Kitlg (Kit ligand) in Mus musculus [P20826]

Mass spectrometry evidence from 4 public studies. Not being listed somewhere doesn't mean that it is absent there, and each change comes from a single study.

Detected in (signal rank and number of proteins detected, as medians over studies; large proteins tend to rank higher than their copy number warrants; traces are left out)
* mast cells [#1300 of 6600 (1 study)]
* mini-oocytes [#2000 of 6000 (1 study)]
* pancreatic cancer cells [#3200 of 7100 (1 study)]

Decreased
* trametinib plus nintedanib (3 days) vs untreated [secreted proteins in concentrated culture supernatant of mouse 9091 pancreatic cancer cells]: 4.2-fold (n=3)
* trametinib plus nintedanib (7 days) vs untreated [secreted proteins in concentrated culture supernatant of mouse 9091 pancreatic cancer cells]: 2.5-fold (n=3)
* IgE and IL-33 vs untreated [cultured primary mouse mast cells]: 1.8-fold (n=4)